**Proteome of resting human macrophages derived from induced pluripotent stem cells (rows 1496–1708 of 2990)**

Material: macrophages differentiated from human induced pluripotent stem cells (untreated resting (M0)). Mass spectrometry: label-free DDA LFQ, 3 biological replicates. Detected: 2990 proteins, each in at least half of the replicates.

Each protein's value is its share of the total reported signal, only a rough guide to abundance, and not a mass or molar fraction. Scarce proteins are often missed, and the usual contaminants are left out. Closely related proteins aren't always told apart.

DDX46 (Probable ATP-dependent RNA helicase DDX46): 59 ppm; SNRPG/SNRPGP15 (Small nuclear ribonucleoprotein G): 59 ppm; ATG3 (Ubiquitin-like-conjugating enzyme ATG3): 59 ppm; SCPEP1 (Retinoid-inducible serine carboxypeptidase): 58 ppm; PNN (Pinin): 58 ppm; IPO5 (Importin-5): 58 ppm; SEC63 (Translocation protein SEC63 homolog): 58 ppm; VPS11 (Vacuolar protein sorting-associated protein 11 homolog): 58 ppm.
ARHGAP4 (Rho GTPase-activating protein 4): 58 ppm; VAPB (Vesicle-associated membrane protein-associated protein B/C): 58 ppm; FAHD1 (Oxaloacetate tautomerase FAHD1, mitochondrial): 58 ppm; ITGAV (Integrin alpha-V): 58 ppm; G3BP2 (Ras GTPase-activating protein-binding protein 2): 58 ppm; PMM2 (Phosphomannomutase 2): 58 ppm; NDUFA8 (NADH dehydrogenase [ubiquinone] 1 alpha subcomplex subunit 8): 58 ppm; UAP1L1 (UDP-N-acetylhexosamine pyrophosphorylase-like protein 1): 58 ppm.
ATP6V1F (V-type proton ATPase subunit F): 58 ppm; AHCYL1/AHCYL2 (S-adenosylhomocysteine hydrolase-like protein 1): 58 ppm; GLUL (Glutamine synthetase): 58 ppm; SPCS1 (Signal peptidase complex subunit 1): 58 ppm; TRAPPC3 (Trafficking protein particle complex subunit 3): 57 ppm; CLPX (ATP-dependent clpX-like chaperone, mitochondrial): 57 ppm; PAFAH1B2 (Platelet-activating factor acetylhydrolase IB subunit alpha2): 57 ppm; PLAUR (Urokinase plasminogen activator surface receptor): 57 ppm.
SLC25A19 (Mitochondrial thiamine pyrophosphate carrier): 57 ppm; MAPK13 (Mitogen-activated protein kinase 13): 57 ppm; SRP72 (Signal recognition particle subunit SRP72): 57 ppm; CD180 (CD180 antigen): 57 ppm; SRP68 (Signal recognition particle subunit SRP68): 57 ppm; FAF2 (FAS-associated factor 2): 57 ppm; TMT1A (Thiol S-methyltransferase TMT1A): 57 ppm; EWSR1 (RNA-binding protein EWS): 57 ppm.
PCM1 (Pericentriolar material 1 protein): 56 ppm; MRPS22 (Small ribosomal subunit protein mS22): 56 ppm; ARPC5L (Actin-related protein 2/3 complex subunit 5-like protein): 56 ppm; DPM1 (Dolichol-phosphate mannosyltransferase subunit 1): 56 ppm; SYPL1 (Synaptophysin-like protein 1): 56 ppm; NUP205 (Nuclear pore complex protein Nup205): 56 ppm; SNRPA1 (U2 small nuclear ribonucleoprotein A'): 56 ppm; PTPN11 (Tyrosine-protein phosphatase non-receptor type 11): 56 ppm.
PTPRJ (Receptor-type tyrosine-protein phosphatase eta): 56 ppm; GRN (Progranulin): 56 ppm; SLIRP (SRA stem-loop-interacting RNA-binding protein, mitochondrial): 56 ppm; RAB13 (Ras-related protein Rab-13): 55 ppm; MYADM (Myeloid-associated differentiation marker): 55 ppm; RABGGTA (Geranylgeranyl transferase type-2 subunit alpha): 55 ppm; AIP (AH receptor-interacting protein): 55 ppm; FKBP5 (Peptidyl-prolyl cis-trans isomerase FKBP5): 55 ppm.
ADGRE5 (Adhesion G protein-coupled receptor E5): 55 ppm; IKBIP (Inhibitor of nuclear factor kappa-B kinase-interacting protein): 54 ppm; MAP2K1 (Dual specificity mitogen-activated protein kinase kinase 1): 54 ppm; RPL36 (Large ribosomal subunit protein eL36): 54 ppm; ARFGAP2 (ADP-ribosylation factor GTPase-activating protein 2): 54 ppm; CRKL (Crk-like protein): 54 ppm; H1-3 (Histone H1.3): 54 ppm; STXBP3 (Syntaxin-binding protein 3): 54 ppm.
TOMM40 (Mitochondrial import receptor subunit TOM40 homolog): 54 ppm; CLN5 (Bis(monoacylglycero)phosphate synthase CLN5): 54 ppm; ACY1 (Aminoacylase-1): 54 ppm; ACOX1 (Peroxisomal acyl-coenzyme A oxidase 1): 54 ppm; PPP1R2/PPP1R2B (Protein phosphatase inhibitor 2): 53 ppm; DHCR24 (Delta(24)-sterol reductase): 53 ppm; LARP1 (La-related protein 1): 53 ppm; LCP2 (Lymphocyte cytosolic protein 2): 53 ppm.
STAT6 (Signal transducer and activator of transcription 6): 53 ppm; LEMD2 (LEM domain-containing protein 2): 53 ppm; SPNS1 (Protein spinster homolog 1): 53 ppm; BIN1 (Myc box-dependent-interacting protein 1): 53 ppm; NLRC3 (NLR family CARD domain-containing protein 3): 53 ppm; ABCD1 (ATP-binding cassette sub-family D member 1): 53 ppm; DDRGK1 (DDRGK domain-containing protein 1): 53 ppm; CISD2 (CDGSH iron-sulfur domain-containing protein 2): 53 ppm.
RCN2 (Reticulocalbin-2): 53 ppm; NIT1 (Deaminated glutathione amidase): 53 ppm; GAS7 (Growth arrest-specific protein 7): 53 ppm; SRP54 (Signal recognition particle subunit SRP54): 53 ppm; TPMT (Thiopurine S-methyltransferase): 53 ppm; SF1 (Splicing factor 1): 53 ppm; MAPRE2 (Microtubule-associated protein RP/EB family member 2): 53 ppm; PPID (Peptidyl-prolyl cis-trans isomerase D): 52 ppm.
MYO1C (Unconventional myosin-Ic): 52 ppm; ASAP1 (Arf-GAP with SH3 domain, ANK repeat and PH domain-containing protein 1): 52 ppm; MANF (Mesencephalic astrocyte-derived neurotrophic factor): 52 ppm; XPOT (Exportin-T): 52 ppm; OPLAH (5-oxoprolinase): 52 ppm; SMARCA5 (SWI/SNF-related matrix-associated actin-dependent regulator of chromatin subfamily A member 5): 52 ppm; TSPAN3 (Tetraspanin-3): 52 ppm; NEK9 (Serine/threonine-protein kinase Nek9): 51 ppm.
CBX5 (Chromobox protein homolog 5): 51 ppm; FDX1 (Adrenodoxin, mitochondrial): 51 ppm; CAPN2 (Calpain-2 catalytic subunit): 51 ppm; CHMP2A (Charged multivesicular body protein 2a): 51 ppm; PTPN12 (Tyrosine-protein phosphatase non-receptor type 12): 51 ppm; ADPRS (ADP-ribosylhydrolase ARH3): 51 ppm; CKAP5 (Cytoskeleton-associated protein 5): 51 ppm; PMPCB (Mitochondrial-processing peptidase subunit beta): 51 ppm.
SMC1A (Structural maintenance of chromosomes protein 1A): 51 ppm; IDI1 (Isopentenyl-diphosphate Delta-isomerase 1): 51 ppm; ISG15 (Ubiquitin-like protein ISG15): 51 ppm; LSM4 (U6 snRNA-associated Sm-like protein LSm4): 51 ppm; COL1A1 (Collagen alpha-1(I) chain): 51 ppm; RAB31 (Ras-related protein Rab-31): 51 ppm; SCARB1 (Scavenger receptor class B member 1): 51 ppm; SEC23IP (SEC23-interacting protein): 51 ppm.
SLC29A3 (Equilibrative nucleoside transporter 3): 51 ppm; MAP2K2 (Dual specificity mitogen-activated protein kinase kinase 2): 51 ppm; CCDC6 (Coiled-coil domain-containing protein 6): 51 ppm; CSNK2B (Casein kinase II subunit beta): 51 ppm; RUFY1 (RUN and FYVE domain-containing protein 1): 50 ppm; DBT (Lipoamide acyltransferase component of branched-chain alpha-keto acid dehydrogenase complex, mitochondrial): 50 ppm; WBP2 (WW domain-binding protein 2): 50 ppm; ATP6V1G1/ATP6V1G2 (V-type proton ATPase subunit G 1): 50 ppm.
MPC2 (Mitochondrial pyruvate carrier 2): 50 ppm; MTA2 (Metastasis-associated protein MTA2): 50 ppm; TICAM2/TMED7 (TIR domain-containing adapter molecule 2): 50 ppm; CLIP1 (CAP-Gly domain-containing linker protein 1): 50 ppm; BTK (Tyrosine-protein kinase BTK): 50 ppm; GSTT2B/GSTT2 (Glutathione S-transferase theta-2B): 50 ppm; ACTR1B (Beta-centractin): 50 ppm; MGST3 (Glutathione S-transferase 3, mitochondrial): 50 ppm, detected in 2 of 3.
SH3GL1 (Endophilin-A2): 50 ppm; RCSD1 (CapZ-interacting protein): 50 ppm; RNPS1 (RNA-binding protein with serine-rich domain 1): 50 ppm; MSRA (Mitochondrial peptide methionine sulfoxide reductase): 50 ppm; RNASET2 (Ribonuclease T2): 50 ppm; TCOF1 (Treacle protein): 50 ppm; SERPINB8 (Serpin B8): 50 ppm; SLC39A11 (Zinc transporter ZIP11): 50 ppm.
HNRNPH2 (Heterogeneous nuclear ribonucleoprotein H2): 50 ppm; PARVB (Beta-parvin): 50 ppm; CDK5RAP3 (CDK5 regulatory subunit-associated protein 3): 50 ppm; SRM (Spermidine synthase): 49 ppm; OAS3 (2'-5'-oligoadenylate synthase 3): 49 ppm; NDUFS5 (NADH dehydrogenase [ubiquinone] iron-sulfur protein 5): 49 ppm; EIF4A2 (Eukaryotic initiation factor 4A-II): 49 ppm; LRRC25 (Leucine-rich repeat-containing protein 25): 49 ppm.
MPST (3-mercaptopyruvate sulfurtransferase): 49 ppm; PGM3 (Phosphoacetylglucosamine mutase): 49 ppm; PLXND1 (Plexin-D1): 49 ppm; FGR (Tyrosine-protein kinase Fgr): 49 ppm; SNRPE (Small nuclear ribonucleoprotein E): 49 ppm; PSMD10 (26S proteasome non-ATPase regulatory subunit 10): 49 ppm; MTREX (Exosome RNA helicase MTR4): 48 ppm; GAPVD1 (GTPase-activating protein and VPS9 domain-containing protein 1): 48 ppm.
RPS4Y1 (Small ribosomal subunit protein eS4, Y isoform 1): 48 ppm; ITGA5 (Integrin alpha-5): 48 ppm; SURF4 (Surfeit locus protein 4): 48 ppm, detected in 2 of 3; HMGCS1 (Hydroxymethylglutaryl-CoA synthase, cytoplasmic): 48 ppm; FBL (rRNA 2'-O-methyltransferase fibrillarin): 48 ppm; ARF5 (ADP-ribosylation factor 5): 48 ppm; MAGT1 (Dolichyl-diphosphooligosaccharide--protein glycosyltransferase subunit MAGT1): 48 ppm; ALDH1B1 (Aldehyde dehydrogenase X, mitochondrial): 48 ppm.
RAB35 (Ras-related protein Rab-35): 48 ppm; PABPN1/BCL2L2 (Polyadenylate-binding protein 2): 48 ppm; CLPB (Mitochondrial disaggregase): 48 ppm; CD33 (Myeloid cell surface antigen CD33): 48 ppm; DCTN4 (Dynactin subunit 4): 48 ppm; TM9SF3 (Transmembrane 9 superfamily member 3): 48 ppm; DDX42 (ATP-dependent RNA helicase DDX42): 48 ppm; ATXN2L (Ataxin-2-like protein): 48 ppm.
MYO18A (Unconventional myosin-XVIIIa): 47 ppm; LYPLA1 (Acyl-protein thioesterase 1): 47 ppm; HMOX2 (Heme oxygenase 2): 47 ppm; SSRP1 (FACT complex subunit SSRP1): 47 ppm; EPS8 (Epidermal growth factor receptor kinase substrate 8): 47 ppm; RCC2 (Protein RCC2): 47 ppm; SNRPA (U1 small nuclear ribonucleoprotein A): 47 ppm; SEC23B (Protein transport protein Sec23B): 47 ppm.
COPZ1 (Coatomer subunit zeta-1): 47 ppm; SRSF5 (Serine/arginine-rich splicing factor 5): 47 ppm; CISD1 (CDGSH iron-sulfur domain-containing protein 1): 47 ppm; RBM39 (RNA-binding protein 39): 47 ppm; WDR81 (WD repeat-containing protein 81): 47 ppm; VPS33A (Vacuolar protein sorting-associated protein 33A): 47 ppm; UFC1 (Ubiquitin-fold modifier-conjugating enzyme 1): 46 ppm; SNX8 (Sorting nexin-8): 46 ppm.
BCKDK (Branched-chain alpha-ketoacid dehydrogenase kinase): 46 ppm; ANP32E (Acidic leucine-rich nuclear phosphoprotein 32 family member E): 46 ppm; PDHX (Pyruvate dehydrogenase protein X component, mitochondrial): 46 ppm; PTPN23 (Tyrosine-protein phosphatase non-receptor type 23): 46 ppm; ARFIP1 (Arfaptin-1): 46 ppm; MPI (Mannose-6-phosphate isomerase): 46 ppm; VPS36 (Vacuolar protein-sorting-associated protein 36): 46 ppm; SNRNP40 (U5 small nuclear ribonucleoprotein 40 kDa protein): 46 ppm.
NDUFB5 (NADH dehydrogenase [ubiquinone] 1 beta subcomplex subunit 5, mitochondrial): 46 ppm; SF3A3 (Splicing factor 3A subunit 3): 46 ppm; PNPT1 (Polyribonucleotide nucleotidyltransferase 1, mitochondrial): 46 ppm; SCRN1 (Secernin-1): 46 ppm; CPM (Carboxypeptidase M): 46 ppm; FUBP1 (Far upstream element-binding protein 1): 45 ppm; CERS2 (Ceramide synthase 2): 45 ppm; MRPS7 (Small ribosomal subunit protein uS7m): 45 ppm.
TMCO1 (Calcium load-activated calcium channel): 45 ppm; SLC1A5 (Neutral amino acid transporter B(0)): 45 ppm; DDX39A (ATP-dependent RNA helicase DDX39A): 45 ppm; ARPC3 (Actin-related protein 2/3 complex subunit 3): 45 ppm; CHD4 (Chromodomain-helicase-DNA-binding protein 4): 45 ppm; RPA3 (Replication protein A 14 kDa subunit): 45 ppm; NSUN2 (RNA cytosine C(5)-methyltransferase NSUN2): 45 ppm; GGCT (Gamma-glutamylcyclotransferase): 45 ppm.
YBX3 (Y-box-binding protein 3): 45 ppm; FMNL2 (Formin-like protein 2): 44 ppm; CD300A (CMRF35-like molecule 8): 44 ppm; TXNDC12 (Thioredoxin domain-containing protein 12): 44 ppm; C11orf54 (Ester hydrolase C11orf54): 44 ppm; FXR1 (RNA-binding protein FXR1): 44 ppm; PMVK (Phosphomevalonate kinase): 44 ppm; NEDD8 (Ubiquitin-like protein NEDD8): 44 ppm.
RIC8A (Chaperone Ric-8A): 44 ppm; GNAI3 (Guanine nucleotide-binding protein G(i) subunit alpha-3): 44 ppm; ARRB2 (Beta-arrestin-2): 44 ppm; RCC1 (Regulator of chromosome condensation): 44 ppm; SEPTIN10 (Septin-10): 44 ppm.